## Xenopus tropicalis LOC100487580 – Ovostatin-like

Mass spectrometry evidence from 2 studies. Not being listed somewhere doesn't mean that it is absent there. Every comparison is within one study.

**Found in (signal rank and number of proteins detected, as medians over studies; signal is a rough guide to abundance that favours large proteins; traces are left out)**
- toe tip with claw [#100 of 2100 (1 study)]
- back skin [#1400 of 2100 (1 study)]

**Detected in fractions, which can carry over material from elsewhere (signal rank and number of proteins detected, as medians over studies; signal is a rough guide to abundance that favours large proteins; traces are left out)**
- skin, stratum corneum [#30 of 1200 (1 study)]

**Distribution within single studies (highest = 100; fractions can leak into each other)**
- toe tip with claw 100, back skin 2, toe tip 1

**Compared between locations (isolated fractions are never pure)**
- clawed inner toe tips vs back skin [Xenopus tropicalis]: 42x higher (n=3)